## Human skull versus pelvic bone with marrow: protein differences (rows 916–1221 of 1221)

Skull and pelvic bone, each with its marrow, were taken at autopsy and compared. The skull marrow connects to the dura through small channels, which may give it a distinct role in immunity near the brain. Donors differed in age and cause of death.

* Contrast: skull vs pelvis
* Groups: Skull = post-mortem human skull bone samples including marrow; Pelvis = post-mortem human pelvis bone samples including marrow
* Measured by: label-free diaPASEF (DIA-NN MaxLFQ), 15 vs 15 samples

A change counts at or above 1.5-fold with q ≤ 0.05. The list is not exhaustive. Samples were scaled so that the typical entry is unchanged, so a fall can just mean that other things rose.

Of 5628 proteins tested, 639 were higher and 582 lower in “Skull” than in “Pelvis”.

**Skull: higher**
Ras-related protein Rab-6B (RAB6B) [Q9NRW1]: 1.7x, 13/14 agree; Argininosuccinate synthase (ASS1) [P00966]: 1.7x, 12/15 agree; Migration and invasion enhancer 1 (MIEN1) [Q9BRT3]: 1.7x, 14/15 agree; Protein-glutamine gamma-glutamyltransferase 2 (TGM2) [P21980]: 1.7x, 15/15 agree; Kallistatin (SERPINA4) [P29622]: 1.7x, 13/15 agree; A-kinase anchor protein 17A (AKAP17A) [Q02040]: 1.7x, 11/14 agree; Nuclear receptor coactivator 5 (NCOA5) [Q9HCD5]: 1.7x, 12/13 agree; Ras-related protein Rap-1A (RAP1A) [P62834]: 1.7x, 13/15 agree; Syndetin (VPS50) [Q96JG6]: 1.7x, 10/10 agree; DNA damage-binding protein 2 (DDB2) [Q92466]: 1.7x, 15/15 agree; Ras-related C3 botulinum toxin substrate 1 (RAC1) [P63000]: 1.7x, 15/15 agree; Dihydrolipoyllysine-residue succinyltransferase component of 2-oxoglutarate dehydrogenase complex, mitochondrial (DLST) [P36957]: 1.7x, 15/15 agree; Small ribosomal subunit protein mS26 (MRPS26) [Q9BYN8]: 1.7x, 12/13 agree; Perilipin-4 (PLIN4) [Q96Q06]: 1.7x, 13/15 agree; Oligoribonuclease, mitochondrial (REXO2) [Q9Y3B8]: 1.7x, 14/15 agree.
Astrocytic phosphoprotein PEA-15 (PEA15) [Q15121]: 1.7x, 14/15 agree; Integrin alpha-7 (ITGA7) [Q13683]: 1.7x, 13/15 agree; Small ribosomal subunit protein uS9 (RPS16) [P62249]: 1.7x, 14/15 agree; Tubulin alpha-8 chain (TUBA8) [Q9NY65]: 1.7x, 14/15 agree; Alpha-parvin (PARVA) [Q9NVD7]: 1.7x, 12/15 agree; Prefoldin subunit 5 (PFDN5) [Q99471]: 1.7x, 14/15 agree; Sperm-associated antigen 5 (SPAG5) [Q96R06]: 1.7x, 5/5 agree; RecQ-like DNA helicase BLM (BLM) [P54132]: 1.7x, 13/14 agree; NADH dehydrogenase [ubiquinone] 1 beta subcomplex subunit 3 (NDUFB3) [O43676]: 1.7x, 12/14 agree; 3'(2'),5'-bisphosphate nucleotidase 1 (BPNT1) [O95861]: 1.7x, 14/15 agree; Glia maturation factor beta (GMFB) [P60983]: 1.7x, 14/15 agree; Cartilage-associated protein (CRTAP) [O75718]: 1.7x, 12/15 agree; Immunoglobulin heavy variable 5-51 (IGHV5-51) [A0A0C4DH38]: 1.7x, 14/15 agree; Prefoldin subunit 6 (PFDN6) [O15212]: 1.7x, 14/15 agree; SWI/SNF-related matrix-associated actin-dependent regulator of chromatin subfamily B member 1 (SMARCB1) [Q12824]: 1.7x, 5/6 agree.
Copper chaperone for superoxide dismutase (CCS) [O14618]: 1.7x, 13/15 agree; Ubiquitin thioesterase OTU1 (YOD1) [Q5VVQ6]: 1.7x, 12/15 agree; LEM domain-containing protein 2 (LEMD2) [Q8NC56]: 1.7x, 15/15 agree; Caveolin-1 (CAV1) [Q03135]: 1.7x, 11/15 agree; Maestro heat-like repeat-containing protein family member 2B (MROH2B) [Q7Z745]: 1.7x, 13/15 agree; Mothers against decapentaplegic homolog 2 (SMAD2) [Q15796]: 1.6x, 14/14 agree; Transforming growth factor beta-1 proprotein (TGFB1) [P01137]: 1.6x, 14/15 agree; Dihydrolipoyllysine-residue acetyltransferase component of pyruvate dehydrogenase complex, mitochondrial (DLAT) [P10515]: 1.6x, 15/15 agree; Myeloid leukemia factor 2 (MLF2) [Q15773]: 1.6x, 8/9 agree; E3 ubiquitin-protein ligase BRE1B (RNF40) [O75150]: 1.6x, 15/15 agree; Plasminogen receptor (KT) (PLGRKT) [Q9HBL7]: 1.6x, 8/9 agree; pre-mRNA 3' end processing protein WDR33 (WDR33) [Q9C0J8]: 1.6x, 8/8 agree; Cytochrome b-245 chaperone 1 (CYBC1) [Q9BQA9]: 1.6x, 11/13 agree; Myosin-11 (MYH11) [P35749]: 1.6x, 13/15 agree; Peroxisomal biogenesis factor 3 (PEX3) [P56589]: 1.6x, 4/5 agree.
Switch-associated protein 70 (SWAP70) [Q9UH65]: 1.6x, 12/14 agree; TNFAIP3-interacting protein 2 (TNIP2) [Q8NFZ5]: 1.6x, 12/12 agree; Serine/threonine-protein kinase 26 (STK26) [Q9P289]: 1.6x, 11/12 agree; [Pyruvate dehydrogenase (acetyl-transferring)] kinase isozyme 1, mitochondrial (PDK1) [Q15118]: 1.6x, 14/14 agree; ATPase family AAA domain-containing protein 2B (ATAD2B) [Q9ULI0]: 1.6x, 5/6 agree; Kinase suppressor of Ras 1 (KSR1) [Q8IVT5]: 1.6x, 12/14 agree; Aminopeptidase N (ANPEP) [P15144]: 1.6x, 15/15 agree; Ras-related protein Rab-5C (RAB5C) [P51148]: 1.6x, 15/15 agree; Pro-cathepsin H (CTSH) [P09668]: 1.6x, 11/13 agree; RNA polymerase II-associated factor 1 homolog (PAF1) [Q8N7H5]: 1.6x, 9/9 agree; NAD kinase 2, mitochondrial (NADK2) [Q4G0N4]: 1.6x, 15/15 agree; Charged multivesicular body protein 1a (CHMP1A) [Q9HD42]: 1.6x, 13/15 agree; Glucocorticoid modulatory element-binding protein 2 (GMEB2) [Q9UKD1]: 1.6x, 11/11 agree; Low molecular weight phosphotyrosine protein phosphatase (ACP1) [P24666]: 1.6x, 12/15 agree; Ubiquitin carboxyl-terminal hydrolase 5 (USP5) [P45974]: 1.6x, 13/15 agree.
Protein DPCD (DPCD) [Q9BVM2]: 1.6x, 15/15 agree; Phosphoethanolamine/phosphocholine phosphatase (PHOSPHO1) [Q8TCT1]: 1.6x, 13/14 agree; Secernin-1 (SCRN1) [Q12765]: 1.6x, 12/15 agree; Serine/threonine-protein kinase B-raf (BRAF) [P15056]: 1.6x, 5/5 agree; Nectin-2 (NECTIN2) [Q92692]: 1.6x, 13/14 agree; CD81 antigen (CD81) [P60033]: 1.6x, 14/15 agree; Rab-interacting lysosomal protein (RILP) [Q96NA2]: 1.6x, 14/15 agree; Calpastatin (CAST) [P20810]: 1.6x, 12/15 agree; Dynactin subunit 6 (DCTN6) [O00399]: 1.6x, 15/15 agree; Prohibitin 1 (PHB1) [P35232]: 1.6x, 14/15 agree; Ribonucleases P/MRP protein subunit POP1 (POP1) [Q99575]: 1.6x, 7/8 agree; Ras-related protein Rab-28 (RAB28) [P51157]: 1.6x, 13/15 agree; Protein LZIC (LZIC) [Q8WZA0]: 1.6x, 13/14 agree; Glutaredoxin-3 (GLRX3) [O76003]: 1.6x, 13/15 agree; Heme-binding protein 2 (HEBP2) [Q9Y5Z4]: 1.6x, 14/15 agree.
Nuclear body protein SP140-like protein (SP140L) [Q9H930]: 1.6x, 10/12 agree; Coiled-coil and C2 domain-containing protein 1B (CC2D1B) [Q5T0F9]: 1.6x, 10/10 agree; Alkaline phosphatase, tissue-nonspecific isozyme (ALPL) [P05186]: 1.6x, 12/15 agree; F-actin-capping protein subunit alpha-2 (CAPZA2) [P47755]: 1.6x, 15/15 agree; Leukocyte-associated immunoglobulin-like receptor 1 (LAIR1) [Q6GTX8]: 1.6x, 10/13 agree; Phosphatidylinositol-glycan-specific phospholipase D (GPLD1) [P80108]: 1.6x, 12/13 agree; N-acylneuraminate cytidylyltransferase (CMAS) [Q8NFW8]: 1.6x, 12/15 agree; Osteoclast-associated immunoglobulin-like receptor (OSCAR) [Q8IYS5]: 1.6x, 4/4 agree; Syntaxin-7 (STX7) [O15400]: 1.6x, 15/15 agree; Centrosomal protein of 97 kDa (CEP97) [Q8IW35]: 1.6x, 11/11 agree; Phosphatidylinositol-3,5-bisphosphate 3-phosphatase MTMR6 (MTMR6) [Q9Y217]: 1.6x, 14/15 agree; Epimerase family protein SDR39U1 (SDR39U1) [Q9NRG7]: 1.6x, 13/15 agree; Malate dehydrogenase, mitochondrial (MDH2) [P40926]: 1.6x, 14/15 agree; Clathrin light chain A (CLTA) [P09496]: 1.6x, 14/15 agree; GDP-L-fucose synthase (GFUS) [Q13630]: 1.6x, 13/15 agree.
Complement decay-accelerating factor (CD55) [P08174]: 1.6x, 14/15 agree; Ubiquitin carboxyl-terminal hydrolase isozyme L3 (UCHL3) [P15374]: 1.6x, 11/15 agree; Heterogeneous nuclear ribonucleoproteins C1/C2 (HNRNPC) [P07910]: 1.6x, 14/15 agree; BLOC-1-related complex subunit 7 (BORCS7) [Q96B45]: 1.6x, 10/12 agree; Tetranectin (CLEC3B) [P05452]: 1.6x, 12/15 agree; Nucleobindin-1 (NUCB1) [Q02818]: 1.6x, 13/15 agree; Adenylate kinase isoenzyme 1 (AK1) [P00568]: 1.6x, 13/15 agree; Epidermal growth factor receptor substrate 15-like 1 (EPS15L1) [Q9UBC2]: 1.6x, 15/15 agree; Cytoskeleton-associated protein 4 (CKAP4) [Q07065]: 1.6x, 15/15 agree; Dual specificity protein phosphatase 3 (DUSP3) [P51452]: 1.6x, 15/15 agree; BAG family molecular chaperone regulator 2 (BAG2) [O95816]: 1.6x, 15/15 agree; B-cell receptor-associated protein 31 (BCAP31) [P51572]: 1.6x, 15/15 agree; NAD-dependent protein deacetylase sirtuin-2 (SIRT2) [Q8IXJ6]: 1.6x, 13/15 agree; BRO1 domain-containing protein BROX (BROX) [Q5VW32]: 1.6x, 13/14 agree; Cytochrome b-c1 complex subunit 7 (UQCRB) [P14927]: 1.6x, 12/15 agree.
Large ribosomal subunit protein mL49 (MRPL49) [Q13405]: 1.6x, 13/14 agree; Arylsulfatase A (ARSA) [P15289]: 1.6x, 12/14 agree; Phosphatidylglycerophosphatase and protein-tyrosine phosphatase 1 (PTPMT1) [Q8WUK0]: 1.6x, 12/14 agree; Leucine-rich repeat flightless-interacting protein 2 (LRRFIP2) [Q9Y608]: 1.6x, 12/15 agree; Nidogen-2 (NID2) [Q14112]: 1.6x, 11/15 agree; Aflatoxin B1 aldehyde reductase member 2 (AKR7A2) [O43488]: 1.6x, 14/15 agree; Methyl-CpG-binding domain protein 3 (MBD3) [O95983]: 1.6x, 8/8 agree; Transmembrane emp24 domain-containing protein 9 (TMED9) [Q9BVK6]: 1.6x, 14/15 agree; Rho guanine nucleotide exchange factor 7 (ARHGEF7) [Q14155]: 1.6x, 14/15 agree; V-type proton ATPase subunit H (ATP6V1H) [Q9UI12]: 1.6x, 15/15 agree; Platelet glycoprotein Ib beta chain (GP1BB) [P13224]: 1.6x, 15/15 agree; Ethanolamine-phosphate cytidylyltransferase (PCYT2) [Q99447]: 1.6x, 9/11 agree; Cell surface glycoprotein MUC18 (MCAM) [P43121]: 1.6x, 14/15 agree; Bcl-2-like protein 1 (BCL2L1) [Q07817]: 1.5x, 12/13 agree; Protein Hikeshi (HIKESHI) [Q53FT3]: 1.5x, 11/11 agree.
RNA polymerase II-associated protein 3 (RPAP3) [Q9H6T3]: 1.5x, 13/14 agree; Integrin alpha-V (ITGAV) [P06756]: 1.5x, 14/15 agree; RanBP-type and C3HC4-type zinc finger-containing protein 1 (RBCK1) [Q9BYM8]: 1.5x, 7/8 agree; Kell blood group glycoprotein (KEL) [P23276]: 1.5x, 11/13 agree; Branched-chain-amino-acid aminotransferase, cytosolic (BCAT1) [P54687]: 1.5x, 11/11 agree; DnaJ homolog subfamily C member 11 (DNAJC11) [Q9NVH1]: 1.5x, 12/13 agree; PR domain zinc finger protein 2 (PRDM2) [Q13029]: 1.5x, 13/15 agree; Death-associated protein kinase 1 (DAPK1) [P53355]: 1.5x, 9/10 agree; Cytochrome c oxidase subunit 7A2-like, mitochondrial (COX7A2L) [O14548]: 1.5x, 12/14 agree; Copper transport protein ATOX1 (ATOX1) [O00244]: 1.5x, 12/13 agree; Coagulation factor XIII A chain (F13A1) [P00488]: 1.5x, 14/15 agree; Large ribosomal subunit protein uL23m (MRPL23) [Q16540]: 1.5x, 12/13 agree; Syntaxin-5 (STX5) [Q13190]: 1.5x, 12/14 agree; Serine/threonine-protein kinase 4 (STK4) [Q13043]: 1.5x, 13/14 agree; Factor VII-activating protease (HABP2) [Q14520]: 1.5x, 15/15 agree.
Serine/threonine-protein phosphatase 4 catalytic subunit (PPP4C) [P60510]: 1.5x, 11/13 agree; Thy-1 membrane glycoprotein (THY1) [P04216]: 1.5x, 13/15 agree; Glucose 1,6-bisphosphate synthase (PGM2L1) [Q6PCE3]: 1.5x, 14/15 agree; Hemoglobin subunit delta (HBD) [P02042]: 1.5x, 11/15 agree; Pyridoxal phosphate homeostasis protein (PLPBP) [O94903]: 1.5x, 13/15 agree; Serine/arginine repetitive matrix protein 2 (SRRM2) [Q9UQ35]: 1.5x, 8/8 agree; Fibrillin-1 (FBN1) [P35555]: 1.5x, 11/15 agree; Spectrin beta chain, non-erythrocytic 2 (SPTBN2) [O15020]: 1.5x, 15/15 agree; Immunoglobulin kappa variable 1-17 (IGKV1-17) [P01599]: 1.5x, 13/14 agree; Guanylate kinase (GUK1) [Q16774]: 1.5x, 12/15 agree; Erlin-2 (ERLIN2) [O94905]: 1.5x, 13/15 agree; Tumor necrosis factor receptor superfamily member 16 (NGFR) [P08138]: 1.5x, 12/12 agree; Pleckstrin homology domain-containing family A member 5 (PLEKHA5) [Q9HAU0]: 1.5x, 7/7 agree; Delta-aminolevulinic acid dehydratase (ALAD) [P13716]: 1.5x, 13/15 agree; Ras-related protein Rab-6A (RAB6A) [P20340]: 1.5x, 13/15 agree.
Mitochondrial import inner membrane translocase subunit TIM14 (DNAJC19) [Q96DA6]: 1.5x, 11/12 agree; Glutathione peroxidase 1 (GPX1) [P07203]: 1.5x, 14/15 agree; Protein arginine N-methyltransferase 5 (PRMT5) [O14744]: 1.5x, 15/15 agree; Plasma membrane calcium-transporting ATPase 1 (ATP2B1) [P20020]: 1.5x, 14/15 agree; Serine/threonine-protein phosphatase 2B catalytic subunit gamma isoform (PPP3CC) [P48454]: 1.5x, 8/9 agree; Cytosolic acyl coenzyme A thioester hydrolase (ACOT7) [O00154]: 1.5x, 15/15 agree; Kinesin-like protein KIF13B (KIF13B) [Q9NQT8]: 1.5x, 14/15 agree; 26S proteasome regulatory subunit 7 (PSMC2) [P35998]: 1.5x, 15/15 agree; Methylmalonyl-CoA mutase, mitochondrial (MMUT) [P22033]: 1.5x, 14/15 agree; CCAAT/enhancer-binding protein zeta (CEBPZ) [Q03701]: 1.5x, 6/6 agree; GrpE protein homolog 1, mitochondrial (GRPEL1) [Q9HAV7]: 1.5x, 12/15 agree; Acyl carrier protein, mitochondrial (NDUFAB1) [O14561]: 1.5x, 13/14 agree; Sulfiredoxin-1 (SRXN1) [Q9BYN0]: 1.5x, 10/13 agree; Proteasome subunit beta type-4 (PSMB4) [P28070]: 1.5x, 14/15 agree; Ester hydrolase C11orf54 (C11orf54) [Q9H0W9]: 1.5x, 14/15 agree.
Multimerin-1 (MMRN1) [Q13201]: 1.5x, 13/15 agree; Protein dpy-30 homolog (DPY30) [Q9C005]: 1.5x, 12/15 agree; RalA-binding protein 1 (RALBP1) [Q15311]: 1.5x, 13/14 agree; Inter-alpha-trypsin inhibitor heavy chain H4 (ITIH4) [Q14624]: 1.5x, 13/15 agree; Phosphoacetylglucosamine mutase (PGM3) [O95394]: 1.5x, 13/14 agree; Adapter SH3BGRL (SH3BGRL) [O75368]: 1.5x, 13/15 agree; Mth938 domain-containing protein (AAMDC) [Q9H7C9]: 1.5x, 14/15 agree; Protein PAXX (PAXX) [Q9BUH6]: 1.5x, 13/15 agree; Phospholipase D1 (PLD1) [Q13393]: 1.5x, 10/10 agree; Sortilin (SORT1) [Q99523]: 1.5x, 14/15 agree; Drebrin-like protein (DBNL) [Q9UJU6]: 1.5x, 12/15 agree; Plasma protease C1 inhibitor (SERPING1) [P05155]: 1.5x, 15/15 agree; Mannose-6-phosphate isomerase (MPI) [P34949]: 1.5x, 12/13 agree.

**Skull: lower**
Vacuolar protein sorting-associated protein 35 (VPS35) [Q96QK1]: 1.6x, 15/15 agree; Sister chromatid cohesion protein PDS5 homolog B (PDS5B) [Q9NTI5]: 1.6x, 15/15 agree; Protein TASOR (TASOR) [Q9UK61]: 1.6x, 7/9 agree; Protein tyrosine phosphatase type IVA 2 (PTP4A2/PTP4A1) [Q12974]: 1.6x, 14/14 agree; Deoxyuridine 5'-triphosphate nucleotidohydrolase, mitochondrial (DUT) [P33316]: 1.6x, 14/15 agree; Vacuolar fusion protein MON1 homolog B (MON1B) [Q7L1V2]: 1.6x, 10/13 agree; ATPase family AAA domain-containing protein 3C (ATAD3C/ATAD3A) [Q5T2N8]: 1.6x, 14/15 agree; Heat shock protein HSP 90-beta (HSP90AB1) [P08238]: 1.6x, 15/15 agree; Adenosine kinase (ADK) [P55263]: 1.6x, 14/15 agree; Large ribosomal subunit protein uL3 (RPL3) [P39023]: 1.6x, 15/15 agree.
Polypyrimidine tract-binding protein 1 (PTBP1) [P26599]: 1.6x, 14/15 agree; Neutral amino acid transporter A (SLC1A4) [P43007]: 1.6x, 12/12 agree; ADP-ribosylation factor 6 (ARF6) [P62330]: 1.6x, 15/15 agree; Large ribosomal subunit protein eL20 (RPL18A) [Q02543]: 1.6x, 15/15 agree; WD repeat-containing protein 82 (WDR82) [Q6UXN9]: 1.6x, 5/5 agree; Phospholipase B-like 1 (PLBD1) [Q6P4A8]: 1.6x, 13/15 agree; E3 ubiquitin-protein ligase UHRF1 (UHRF1) [Q96T88]: 1.6x, 11/11 agree; ADP-ribose glycohydrolase OARD1 (OARD1) [Q9Y530]: 1.6x, 6/7 agree; Protein SEC13 homolog (SEC13) [P55735]: 1.6x, 13/13 agree; Ectonucleotide pyrophosphatase/phosphodiesterase family member 5 (ENPP5) [Q9UJA9]: 1.6x, 8/9 agree.
Large ribosomal subunit protein uL30 (RPL7) [P18124]: 1.6x, 13/15 agree; Proton-coupled zinc antiporter SLC30A1 (SLC30A1) [Q9Y6M5]: 1.6x, 11/11 agree; Nitric oxide synthase-interacting protein (NOSIP) [Q9Y314]: 1.6x, 6/6 agree; DAZ-associated protein 1 (DAZAP1) [Q96EP5]: 1.6x, 12/15 agree; Sorting nexin-8 (SNX8) [Q9Y5X2]: 1.6x, 11/12 agree; E3 ubiquitin-protein ligase CHIP (STUB1) [Q9UNE7]: 1.6x, 14/15 agree; Mitochondrial peptide methionine sulfoxide reductase (MSRA) [Q9UJ68]: 1.6x, 14/15 agree; Exosome complex component RRP42 (EXOSC7) [Q15024]: 1.6x, 9/11 agree; Cytoplasmic polyadenylation element-binding protein 4 (CPEB4) [Q17RY0]: 1.6x, 7/7 agree; Mediator of RNA polymerase II transcription subunit 30 (MED30) [Q96HR3]: 1.6x, 8/9 agree.
Heat shock 70 kDa protein 1A (HSPA1A/HSPA1B) [P0DMV8]: 1.6x, 14/15 agree; Mitochondrial fission factor (MFF) [Q9GZY8]: 1.6x, 10/11 agree; Treacle protein (TCOF1) [Q13428]: 1.6x, 7/10 agree; BH3-interacting domain death agonist (BID) [P55957]: 1.6x, 14/15 agree; Phosphofurin acidic cluster sorting protein 2 (PACS2) [Q86VP3]: 1.6x, 9/9 agree; Pre-mRNA-splicing factor 38B (PRPF38B) [Q5VTL8]: 1.6x, 5/6 agree; Cytochrome c (CYCS) [P99999]: 1.6x, 13/15 agree; Small ribosomal subunit protein uS7m (MRPS7) [Q9Y2R9]: 1.6x, 12/12 agree; Chitinase domain-containing protein 1 (CHID1) [Q9BWS9]: 1.6x, 15/15 agree; Metaxin-1 (MTX1) [Q13505]: 1.6x, 11/11 agree.
Receptor expression-enhancing protein 5 (REEP5) [Q00765]: 1.6x, 13/15 agree; Ribosomal protein uL30-like (RPL7L1) [Q6DKI1]: 1.6x, 13/14 agree; Ragulator complex protein LAMTOR3 (LAMTOR3) [Q9UHA4]: 1.6x, 14/15 agree; Trifunctional purine biosynthetic protein adenosine-3 (GART) [P22102]: 1.6x, 15/15 agree; 2-5A-dependent ribonuclease (RNASEL) [Q05823]: 1.6x, 12/13 agree; Phosphofurin acidic cluster sorting protein 1 (PACS1) [Q6VY07]: 1.6x, 14/15 agree; ATP-dependent RNA helicase DDX18 (DDX18) [Q9NVP1]: 1.6x, 12/14 agree; E3 ubiquitin-protein transferase RMND5A (RMND5A) [Q9H871]: 1.6x, 11/11 agree; UDP-glucose:glycoprotein glucosyltransferase 2 (UGGT2/UGGT1) [Q9NYU1]: 1.6x, 13/14 agree; Peptidyl-prolyl cis-trans isomerase D (PPID) [Q08752]: 1.6x, 14/15 agree.
Mitofusin-1 (MFN1) [Q8IWA4]: 1.6x, 7/9 agree; Ran-binding protein 3 (RANBP3) [Q9H6Z4]: 1.6x, 8/9 agree; Cytochrome P450 4F8 (CYP4F8/CYP4F3) [P98187]: 1.6x, 11/12 agree; Integrator complex subunit 6 (INTS6) [Q9UL03]: 1.6x, 6/7 agree; FACT complex subunit SSRP1 (SSRP1) [Q08945]: 1.6x, 13/15 agree; DNA methyltransferase 1-associated protein 1 (DMAP1) [Q9NPF5]: 1.6x, 7/7 agree; Acidic leucine-rich nuclear phosphoprotein 32 family member B (ANP32B) [Q92688]: 1.6x, 13/15 agree; Core histone macro-H2A.1 (MACROH2A1) [O75367]: 1.6x, 14/15 agree; X-ray repair cross-complementing protein 5 (XRCC5) [P13010]: 1.6x, 15/15 agree; DNA replication licensing factor MCM7 (MCM7) [P33993]: 1.6x, 14/15 agree.
TBC1 domain family member 22A (TBC1D22A) [Q8WUA7]: 1.6x, 5/5 agree; Single-stranded DNA-binding protein 2 (SSBP2/SSBP3) [P81877]: 1.6x, 9/10 agree; Spermatogenesis-defective protein 39 homolog (VIPAS39) [Q9H9C1]: 1.6x, 14/15 agree; Phospholipid-transporting ATPase IF (ATP11B) [Q9Y2G3]: 1.6x, 10/13 agree; Chromobox protein homolog 5 (CBX5) [P45973]: 1.6x, 10/10 agree; Lymphocyte antigen 75 (LY75) [O60449]: 1.5x, 14/14 agree; RNA-binding protein with serine-rich domain 1 (RNPS1) [Q15287]: 1.5x, 11/14 agree; Retinal rod rhodopsin-sensitive cGMP 3',5'-cyclic phosphodiesterase subunit delta (PDE6D) [O43924]: 1.5x, 12/13 agree; Derlin-1 (DERL1) [Q9BUN8]: 1.5x, 12/14 agree; AT-rich interactive domain-containing protein 1B (ARID1B) [Q8NFD5]: 1.5x, 4/4 agree.
OTU domain-containing protein 4 (OTUD4) [Q01804]: 1.5x, 5/5 agree; Eukaryotic translation initiation factor 4 gamma 2 (EIF4G2) [P78344]: 1.5x, 15/15 agree; Large ribosomal subunit protein mL53 (MRPL53) [Q96EL3]: 1.5x, 11/12 agree; Immunoglobulin kappa variable 3D-11 (IGKV3D-11/IGKV3-11) [A0A0A0MRZ8]: 1.5x, 10/13 agree; SLAM family member 5 (CD84) [Q9UIB8]: 1.5x, 13/13 agree; Actin, cytoplasmic 1 (ACTB/ACTG1) [P60709]: 1.5x, 14/15 agree; sn-1-specific diacylglycerol lipase ABHD11 (ABHD11) [Q8NFV4]: 1.5x, 11/12 agree; Mannose-1-phosphate guanylyltransferase catalytic subunit beta (GMPPB) [Q9Y5P6]: 1.5x, 15/15 agree; Properdin (CFP) [P27918]: 1.5x, 10/13 agree; Peptidyl-prolyl cis-trans isomerase H (PPIH) [O43447]: 1.5x, 15/15 agree.
Transmembrane 9 superfamily member 2 (TM9SF2) [Q99805]: 1.5x, 12/13 agree; Exportin-1 (XPO1) [O14980]: 1.5x, 15/15 agree; Alpha-1,3/1,6-mannosyltransferase ALG2 (ALG2) [Q9H553]: 1.5x, 13/15 agree; COMM domain-containing protein 6 (COMMD6) [Q7Z4G1]: 1.5x, 9/9 agree; Endothelial differentiation-related factor 1 (EDF1) [O60869]: 1.5x, 12/15 agree; Mitochondrial Rho GTPase 1 (RHOT1) [Q8IXI2]: 1.5x, 13/15 agree; L-selectin (SELL) [P14151]: 1.5x, 11/12 agree; Nucleoporin NUP188 (NUP188) [Q5SRE5]: 1.5x, 14/15 agree; Pirin (PIR) [O00625]: 1.5x, 10/11 agree; ERO1-like protein alpha (ERO1A) [Q96HE7]: 1.5x, 15/15 agree.
Protein kish-A (TMEM167A) [Q8TBQ9]: 1.5x, 12/14 agree; Cytoplasmic FMR1-interacting protein 1 (CYFIP1/CYFIP2) [Q7L576]: 1.5x, 14/15 agree; 3-hydroxyisobutyryl-CoA hydrolase, mitochondrial (HIBCH) [Q6NVY1]: 1.5x, 13/15 agree; Nicotinate-nucleotide pyrophosphorylase [carboxylating] (QPRT) [Q15274]: 1.5x, 12/12 agree; Protein BUD31 homolog (BUD31) [P41223]: 1.5x, 11/12 agree; ADP-ribosylation factor-like protein 1 (ARL1) [P40616]: 1.5x, 13/15 agree; 5'-nucleotidase domain-containing protein 1 (NT5DC1) [Q5TFE4]: 1.5x, 13/13 agree; Proteasome subunit beta type-9 (PSMB9) [P28065]: 1.5x, 14/15 agree; Unconventional myosin-VIIa (MYO7A) [Q13402]: 1.5x, 13/15 agree; ADP-dependent glucokinase (ADPGK) [Q9BRR6]: 1.5x, 12/13 agree.
Small nuclear ribonucleoprotein Sm D3 (SNRPD3) [P62318]: 1.5x, 12/15 agree; U3 small nucleolar RNA-associated protein 15 homolog (UTP15) [Q8TED0]: 1.5x, 10/11 agree; Small ribosomal subunit protein mS35 (MRPS35) [P82673]: 1.5x, 11/12 agree; Thioredoxin domain-containing protein 12 (TXNDC12) [O95881]: 1.5x, 15/15 agree; Inactive ubiquitin thioesterase OTULINL (OTULINL) [Q9NUU6]: 1.5x, 11/12 agree; Voltage-gated hydrogen channel 1 (HVCN1) [Q96D96]: 1.5x, 8/8 agree; Eukaryotic peptide chain release factor GTP-binding subunit ERF3A (GSPT1/GSPT2) [P15170]: 1.5x, 13/15 agree; PEST proteolytic signal-containing nuclear protein (PCNP) [Q8WW12]: 1.5x, 12/14 agree; Putative RNA-binding protein Luc7-like 2 (LUC7L2) [Q9Y383]: 1.5x, 11/15 agree; Maltase-glucoamylase (MGAM) [O43451]: 1.5x, 11/11 agree.
WD repeat-containing protein 91 (WDR91) [A4D1P6]: 1.5x, 15/15 agree; Small ribosomal subunit protein mS39 (PTCD3) [Q96EY7]: 1.5x, 13/14 agree; Glucoside xylosyltransferase 1 (GXYLT1) [Q4G148]: 1.5x, 9/9 agree; Deoxycytidine kinase (DCK) [P27707]: 1.5x, 12/12 agree; Ribonuclease T2 (RNASET2) [O00584]: 1.5x, 12/15 agree; Small ribosomal subunit protein eS10 (RPS10) [P46783]: 1.5x, 14/15 agree; Spliceosome RNA helicase DDX39B (DDX39B) [Q13838]: 1.5x, 15/15 agree; Ras GTPase-activating protein-binding protein 1 (G3BP1) [Q13283]: 1.5x, 14/15 agree; Caspase recruitment domain-containing protein 9 (CARD9) [Q9H257]: 1.5x, 10/10 agree; Formin-binding protein 4 (FNBP4) [Q8N3X1]: 1.5x, 8/8 agree.
Beta-adrenergic receptor kinase 1 (GRK2) [P25098]: 1.5x, 10/12 agree; NADH dehydrogenase [ubiquinone] 1 beta subcomplex subunit 7 (NDUFB7) [P17568]: 1.5x, 11/14 agree; Sorting nexin-18 (SNX18) [Q96RF0]: 1.5x, 14/15 agree; Large ribosomal subunit protein mL63 (MRPL57) [Q9BQC6]: 1.5x, 10/11 agree; Mediator of DNA damage checkpoint protein 1 (MDC1) [Q14676]: 1.5x, 9/9 agree; High affinity cationic amino acid transporter 1 (SLC7A1) [P30825]: 1.5x, 7/8 agree; Nucleoporin Nup43 (NUP43) [Q8NFH3]: 1.5x, 12/12 agree; Probable ATP-dependent RNA helicase DDX47 (DDX47) [Q9H0S4]: 1.5x, 10/12 agree.